# Activator of 90 kDa heat shock protein ATPase homolog 1 (AHSA1) in Homo sapiens (entries 1 to 277 of 1109)

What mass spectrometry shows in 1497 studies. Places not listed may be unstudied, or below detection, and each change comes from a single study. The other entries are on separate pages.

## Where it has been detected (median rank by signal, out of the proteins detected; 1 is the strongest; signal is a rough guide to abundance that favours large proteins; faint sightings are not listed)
intermediate monocytes [#21 of 4100 (1 study)]
HEK293T cells (Homo sapiens with Severe acute respiratory syndrome coronavirus 2) [#86 of 5200 (1 study)]
epithelial cells [#70 of 2900 (1 study)]
frontal lobe [#73 of 3000 (1 study)]
pancreatic stellate cells [#90 of 4200 (1 study)]
GSC456 glioblastoma stem cells [#120 of 7000 (1 study)]
NCI-H2030 cells [#160 of 5600 (2 studies, 84 to 230)]
DKFZ-BT66 cells [#160 of 5700 (1 study)]
KM12SM cells [#180 of 6700 (1 study)]
C3A cells [#140 of 3400 (1 study)]
lymphoma cell lines [#230 of 9100 (1 study)]
DAOY cells [#190 of 5900 (2 studies, 89 to 290)]
SCaBER cells [#190 of 5400 (1 study)]
KM12C cells [#230 of 6800 (1 study)]
monocyte-derived dendritic cells [#130 of 2100 (1 study)]
H1299 cells [#250 of 7300 (3 studies, 180 to 390)]
LS1034 cells [#280 of 7900 (1 study)]
giant cell tumor of bone cells [#270 of 7000 (1 study)]
143B cells [#220 of 4500 (1 study)]
3D bone model [#190 of 3300 (1 study)]
A431/CCKBR cells [#200 of 3500 (1 study)]
NCI-H1975 cells [#260 of 5500 (2 studies)]
SK-MEL-2 cells [#280 of 6600 (1 study)]
EA.hy926 cells [#320 of 7900 (2 studies, 300 to 330)]
OECM-1 cells [#300 of 6700 (1 study)]
SEM cells [#340 of 8100 (1 study)]
prostate tumor orthograft (Homo sapiens with Mus musculus) [#200 of 3000 (1 study)]
A431 cells [#300 of 6200 (4 studies, 190 to 860)]
RS4;11 cells [#290 of 5800 (1 study)]
A549 cells (Homo sapiens with Influenza A virus) [#320 of 7100 (4 studies, 260 to 1500)]
DU145 cells [#300 of 6200 (2 studies, 240 to 370)]
HFFF-TERT fibroblasts (Homo sapiens with human cytomegalovirus) [#300 of 5800 (1 study)]
trophectoderm-like cells [#380 of 8600 (1 study)]
Jurkat cells [#310 of 5600 (19 studies, middle half 280 to 450)]
H1975 cells [#230 of 3000 (1 study)]
GP2d cells [#330 of 6200 (1 study)]
HT-1080 cells [#300 of 5000 (5 studies, 10 to 500)]
A549-ACE2 cells (Homo sapiens with Severe acute respiratory syndrome-related coronavirus) [#320 of 5700 (1 study)]
PL45 cells [#220 of 2500 (1 study)]
MNT-1 cells [#330 of 5800 (2 studies, 160 to 500)]
low-grade serous ovarian cancer cells [#250 of 3400 (1 study)]
fibroblasts (Homo sapiens with human cytomegalovirus) [#360 of 6600 (1 study)]
differentiated neurons [#250 of 3200 (1 study)]
OPM-2 cells [#400 of 8100 (1 study)]
H1688 cells [#210 of 2200 (1 study)]
Expi293F cells [#260 of 3400 (1 study)]
imBMEP-A cells [#270 of 3500 (1 study)]
RKO cells [#330 of 5200 (9 studies, middle half 270 to 400)]
SUIT-2 cells [#220 of 2300 (2 studies, 200 to 240)]
KG-1a cells [#360 of 6000 (1 study)]
NCI-H838 cells [#260 of 3100 (1 study)]
1321N1 cells [#490 of 11000 (1 study)]
293T cells (Homo sapiens with Severe acute respiratory syndrome coronavirus 2) [#420 of 7600 (1 study)]
NIH:OVCAR-3 cells [#340 of 4900 (1 study)]
HFFF2 cells (Homo sapiens with Human betaherpesvirus 5) [#410 of 6800 (1 study)]
SK-BR-3 cells [#370 of 5600 (3 studies, 260 to 1300)]
SK-MEL-147 cells [#450 of 8000 (1 study)]
WaGa cells (Homo sapiens with Merkel cell polyomavirus) [#330 of 4200 (1 study)]
SK-HEP-1 cells [#310 of 3600 (1 study)]
Kasumi-1 cells [#340 of 4500 (3 studies, 200 to 510)]
TEX cells [#420 of 6800 (1 study)]
A549-ACE2 cells (Homo sapiens with Severe acute respiratory syndrome coronavirus 2) [#400 of 5700 (3 studies, 320 to 460)]
U1 cells (Homo sapiens with Human immunodeficiency virus 1) [#420 of 6400 (1 study)]
LUHMES cells [#360 of 4700 (2 studies, 320 to 410)]
HEK293A cells [#350 of 4400 (1 study)]
PSN1 cells [#500 of 8900 (1 study)]
MM6 cells [#410 of 5900 (1 study)]
KG-1 cells [#420 of 6000 (1 study)]
A2780 cells [#420 of 6100 (4 studies, 210 to 690)]
IMR-32 cells [#310 of 3200 (1 study)]
urothelial tumor cells [#330 of 3700 (1 study)]
A375 cells [#420 of 5800 (15 studies, middle half 340 to 580)]
HepAD38 cells [#360 of 4400 (1 study)]
SK-MEL-239 cells [#380 of 4700 (1 study)]
A549 cells [#440 of 6200 (31 studies, middle half 350 to 580)]
MAST109 cells [#530 of 8700 (1 study)]
RD cells (Homo sapiens with Enterovirus A71) [#290 of 2600 (1 study)]
PC-3 and PC-3M cells [#290 of 2600 (1 study)]
colon cancer cells [#450 of 6100 (1 study)]
leukemic stem/progenitor cells [#510 of 7800 (1 study)]
LPS141 cells [#470 of 6600 (1 study)]
THP-1 cells (Homo sapiens with Mycobacterium marinum) [#320 of 3100 (1 study)]
urothelial tumoroids [#360 of 3800 (1 study)]
PL-21 cells [#440 of 5700 (1 study)]
MUTZ-3 cells [#380 of 4200 (1 study)]
KBM-7 cells [#500 of 7500 (1 study)]
JeKo-1 cells [#440 of 5500 (1 study)]
HCT116 cells [#420 of 5100 (34 studies, middle half 350 to 570)]
A549-ACE2 cells [#440 of 5700 (3 studies, 320 to 460)]
KM12L4a cells [#440 of 5600 (1 study)]
HAP1 cells [#500 of 7000 (12 studies, middle half 420 to 590)]
SK-N-BE(2) cells (Homo sapiens with Human alphaherpesvirus 3) [#440 of 5600 (1 study)]
JJN-3 cells [#540 of 8400 (1 study)]
SIG-M5 cells [#460 of 5800 (1 study)]
SH-SY5Y cells [#500 of 7100 (16 studies, middle half 320 to 570)]
naive pluripotent stem cells [#390 of 4300 (1 study)]
OCI-AML2 cells [#430 of 5200 (2 studies, 330 to 540)]
OV81.2 cells [#510 of 7200 (1 study)]
AGS cells [#440 of 5300 (3 studies, 310 to 490)]
A673 cells [#460 of 5900 (2 studies, 400 to 530)]
2-cell embryo [#470 of 6100 (1 study)]
MDA-MB-231-LM2 cells [#460 of 5600 (1 study)]
COR-L24 cells [#560 of 8500 (1 study)]
OCI-AML5 cells [#470 of 5900 (1 study)]
BLM cells [#540 of 7700 (1 study)]
NCI-H23 cells [#450 of 5400 (2 studies, 340 to 560)]
HPDE cells [#310 of 2500 (1 study)]
SW480 cells [#500 of 6500 (9 studies, middle half 350 to 620)]
Mast97 cells [#580 of 8700 (1 study)]
ovarian clear cell carcinoma cells [#490 of 6100 (1 study)]
Ramos cells [#420 of 4500 (5 studies, 290 to 580)]
LS180 cells [#650 of 11000 (1 study)]
brainstem [#400 of 4000 (1 study)]
IGROV1 cells [#450 of 5200 (1 study)]
ML-2 cells [#480 of 5800 (1 study)]
HEK293T cells [#440 of 4900 (49 studies, middle half 310 to 570)]
cultured cancer cells [#580 of 8300 (1 study)]
MKN cells [#300 of 2200 (1 study)]
OCI-Ly1 cells [#570 of 7900 (1 study)]
SD-1 cells [#480 of 5700 (1 study)]
mammary epithelial and breast cancer cell lines [#420 of 4300 (1 study)]
MFM223 and MDA-MB-231 cells [#540 of 6900 (1 study)]
NB1 cells [#590 of 8300 (2 studies, 480 to 700)]
pluripotent stem cells [#490 of 5600 (1 study)]
PeTa cells [#390 of 3700 (1 study)]
T-REx-293 cells [#550 of 7100 (2 studies, 530 to 570)]
RD cells [#570 of 7700 (2 studies, 560 to 580)]
mobilized peripheral blood CD34+ cells [#600 of 8300 (1 study)]
tumor pericytes [#490 of 5600 (1 study)]
U2OS cells [#460 of 5000 (19 studies, middle half 380 to 610)]
hCMEC/D3 cells [#490 of 5500 (2 studies, 430 to 540)]
DLD-1 cells [#410 of 3800 (9 studies, middle half 370 to 600)]
MIA PaCa-2 cells [#470 of 5100 (13 studies, middle half 300 to 570)]
EOL-1 cells [#510 of 5900 (1 study)]
osteosarcoma cells [#560 of 7100 (1 study)]
A549-hACE2 cells (Homo sapiens with Severe acute respiratory syndrome coronavirus 2) [#540 of 6700 (1 study)]
luminal progenitor cells [#510 of 5800 (1 study)]
BT-549 cells [#510 of 5900 (4 studies, 150 to 760)]
OVCAR-3 cells [#570 of 7300 (3 studies, 490 to 1800)]
LM2 cells [#580 of 7400 (1 study)]
HEK293 cells [#490 of 5400 (53 studies, middle half 340 to 760)]
NCH82 cells [#340 of 2600 (1 study)]
CD4+ CAR-T cells [#480 of 5100 (1 study)]
AC16 cells [#540 of 6500 (2 studies, 410 to 670)]
MEL202 R625G-DEG cells [#600 of 7900 (1 study)]
neuroblastoma cells [#350 of 2700 (2 studies, 340 to 370)]
bladder cancer cell lines [#470 of 4900 (1 study)]
SeAx cells [#400 of 3500 (1 study)]
HEL cells [#500 of 5500 (1 study)]
Calu-3 cells (Homo sapiens with Severe acute respiratory syndrome coronavirus 2) [#580 of 7400 (4 studies, 550 to 640)]
Huh7 cells (Homo sapiens with SARS coronavirus) [#550 of 6500 (1 study)]
SUM159PT cells [#510 of 5600 (6 studies, 260 to 610)]
293T cells [#500 of 5400 (2 studies, 460 to 550)]
Flp-In T-REx 293 cells [#630 of 8300 (1 study)]
olfactory bulb [#380 of 3000 (2 studies, 210 to 550)]
MCF7 cells [#440 of 4100 (38 studies, middle half 340 to 620)]
A549-hACE2 cells [#570 of 6700 (1 study)]
NCI-H1568 cells [#580 of 7200 (1 study)]
NCI-H660 cells [#670 of 9500 (1 study)]
CD8+ CAR-T cells [#550 of 6400 (1 study)]
HPNE cells [#490 of 4900 (1 study)]
ME-1 cells [#530 of 5800 (1 study)]
HCC1937 cells [#440 of 4100 (1 study)]
NB4 cells [#490 of 4900 (2 studies, 480 to 500)]
HEK293 Flp-In cells [#640 of 8400 (1 study)]
OCI-AML3 cells [#460 of 4300 (3 studies, 370 to 620)]
JSQ-3 cells [#400 of 3300 (1 study)]
LS174T cells [#490 of 4700 (2 studies, 380 to 600)]
MDA-MB-415 cells [#450 of 4000 (1 study)]
B-ALL cells [#300 of 1800 (1 study)]
patient-derived glioblastoma cells [#450 of 4100 (1 study)]
head and neck squamous cell carcinoma tumor [#680 of 9200 (1 study)]
LM3 cells [#520 of 5300 (1 study)]
Mono-Mac-6 cells [#550 of 6000 (1 study)]
U-87 MG cells [#520 of 5200 (4 studies, 370 to 730)]
WM239A cells [#610 of 7200 (1 study)]
cultured breast cell line [#600 of 6900 (1 study)]
SKOV3-IP1 cells [#570 of 6300 (1 study)]
KCNR cells [#670 of 8700 (1 study)]
LP-1 cells [#650 of 8100 (1 study)]
SW1990 cells [#610 of 7000 (1 study)]
NLF cells [#440 of 3600 (1 study)]
SK-N-SH cells (Homo sapiens with Japanese encephalitis virus) [#410 of 3200 (1 study)]
Capan-2 cells [#360 of 2400 (3 studies, 290 to 920)]
MM.1S cells [#550 of 5600 (8 studies, middle half 480 to 620)]
Ewing sarcoma cells [#640 of 7300 (1 study)]
NT2-D1 cells [#520 of 4800 (1 study)]
SaOS-2 cells [#620 of 7000 (1 study)]
stem cell-derived cerebral organoids [#560 of 5600 (1 study)]
RCC4 cells [#600 of 6300 (1 study)]
SW620 cells [#530 of 5000 (6 studies, 260 to 1100)]
SK-N-BE(2) cells [#610 of 6600 (2 studies, 520 to 700)]
HPAC cells [#370 of 2400 (3 studies, 340 to 970)]
SET-2 cells [#580 of 5900 (1 study)]
HUVEC-CS cells [#580 of 5900 (1 study)]
Merkel cell carcinoma xenograft tumor (Homo sapiens with Mus musculus) [#780 of 11000 (1 study)]
HFE cells [#310 of 1700 (1 study)]
SK-N-SH cells (Homo sapiens with West Nile virus) [#430 of 3200 (1 study)]
SQ20B cells [#430 of 3200 (1 study)]
hESC-derived organoids [#640 of 7200 (1 study)]
placenta barrier model [#640 of 7000 (1 study)]
H460 cells [#530 of 4800 (2 studies, 490 to 560)]
UT-7 cells [#590 of 5900 (1 study)]
SK-N-SH cells [#450 of 3300 (1 study)]
MCF10A cells [#520 of 4500 (10 studies, middle half 460 to 620)]
iPSC-derived neurons [#640 of 6800 (6 studies, 560 to 950)]
BT-474 cells [#590 of 5800 (4 studies, 380 to 640)]
iPSC-derived midbrain dopaminergic neurons [#640 of 6800 (2 studies, 540 to 740)]
HepG2 cells [#610 of 5800 (21 studies, middle half 500 to 900)]
lymphoblastoid cells [#480 of 3600 (2 studies, 460 to 490)]
SUP-T1 cells [#420 of 2700 (2 studies, 360 to 470)]
hematopoietic stem cells [#470 of 3500 (1 study)]
NALM-6 cells [#730 of 8100 (1 study)]
NBL-S cells [#510 of 3900 (1 study)]
germinal vesicle oocytes [#630 of 6000 (1 study)]
iPSC-derived cardiomyocyte differentiation culture [#540 of 4400 (1 study)]
colorectal cancer organoids [#550 of 4600 (4 studies, 220 to 910)]
brain microvascular endothelial cells [#570 of 4900 (5 studies, 510 to 690)]
SCC13 cells [#540 of 4400 (1 study)]
HEL92.1.7 cells [#620 of 5800 (1 study)]
Caco-2 cells (Homo sapiens with Severe acute respiratory syndrome coronavirus 2) [#580 of 5100 (4 studies, 540 to 950)]
Hs 766T cells [#400 of 2400 (2 studies, 310 to 500)]
U937 cells [#600 of 5400 (6 studies, 450 to 1100)]
PC-3 cells [#620 of 5800 (10 studies, middle half 440 to 700)]
ES-2 cells [#570 of 4800 (1 study)]
A549 cells (Homo sapiens with Influenza B virus) [#600 of 5300 (1 study)]
brain organoids (Homo sapiens with Oropouche virus) [#600 of 5200 (1 study)]
A549 cells (Homo sapiens with Severe acute respiratory syndrome coronavirus 2) [#530 of 4100 (4 studies, 220 to 780)]
T cells [#510 of 3700 (7 studies, 95 to 950)]
MOLT-4 cells [#620 of 5600 (2 studies, 610 to 630)]
LNCaP cells [#590 of 5000 (8 studies, middle half 510 to 670)]
K562 cells [#650 of 5900 (23 studies, middle half 440 to 820)]
MV4-11 cells [#670 of 6300 (6 studies, 320 to 1100)]
Ishikawa cells [#620 of 5400 (2 studies, 320 to 920)]
SW1463 cells [#780 of 8600 (1 study)]
MDA-MB-231 cells [#540 of 4100 (40 studies, middle half 440 to 780)]
blastocyst [#640 of 5800 (1 study)]
neuroepithelial stem cells [#480 of 3200 (1 study)]
A375R cells [#640 of 5600 (1 study)]
LN-18 cells [#400 of 2300 (1 study)]
myotubes [#500 of 3500 (2 studies, 75 to 930)]
induced pluripotent stem cells [#710 of 7000 (20 studies, middle half 640 to 930)]
T24 cells [#570 of 4400 (4 studies, 520 to 880)]
A1847 cells [#570 of 4400 (1 study)]
VCaP cells [#680 of 6300 (2 studies, 380 to 980)]
metastatic pancreatic ductal adenocarcinoma tumor [#720 of 7000 (1 study)]
medulloblastoma [#760 of 7700 (2 studies, 750 to 760)]
SNU-387 cells [#690 of 6300 (2 studies, 640 to 730)]
Huh1 cells [#660 of 5900 (2 studies, 460 to 870)]
MCF7 and T47D cells [#750 of 7400 (1 study)]
medulloblastoma tumor [#790 of 8300 (1 study)]
C-28/I2 cells [#540 of 3800 (1 study)]
CFPAC-1 cells [#410 of 2200 (2 studies, 280 to 540)]
MOLM-13 cells [#610 of 4800 (4 studies, 190 to 1300)]
HT-29 cells [#770 of 7500 (5 studies, 320 to 1400)]
QBI-293 cells [#740 of 7000 (1 study)]
Flp-In 293 cells [#780 of 7700 (1 study)]
SK-N-SH cells (Homo sapiens with Severe acute respiratory syndrome coronavirus 2) [#610 of 4600 (1 study)]
fibroblasts (Homo sapiens with Murine respirovirus) [#770 of 7300 (1 study)]
CD34+ bone marrow cells [#580 of 4100 (1 study)]
T47D cells [#590 of 4300 (8 studies, middle half 330 to 720)]
HMy2.C1R cells [#790 of 7700 (1 study)]
low-grade serous ovarian carcinoma cell lines [#670 of 5500 (1 study)]
CHME3 cells [#560 of 3800 (1 study)]
NUGC cells [#430 of 2200 (1 study)]
OCI cells [#490 of 2900 (1 study)]
air-liquid interface bronchial epithelial cultures (Homo sapiens with Rhinovirus C) [#400 of 1900 (1 study)]
AMO-1 cells [#580 of 3900 (2 studies, 540 to 620)]
OVCAR-8 cells [#720 of 6000 (3 studies, 720 to 810)]
telencephalic organoids [#710 of 5900 (1 study)]
KM12 cells [#690 of 5500 (2 studies, 670 to 700)]
AC16 cells (Homo sapiens with Severe acute respiratory syndrome coronavirus 2) [#610 of 4400 (1 study)]
Panc 10.05 cells [#690 of 5500 (1 study)]
OVSAHO cells [#660 of 5000 (1 study)]
trophoblast stem cells [#670 of 5200 (2 studies, 630 to 710)]
SW48 cells [#540 of 3400 (1 study)]
EGI-1 cells [#710 of 5800 (1 study)]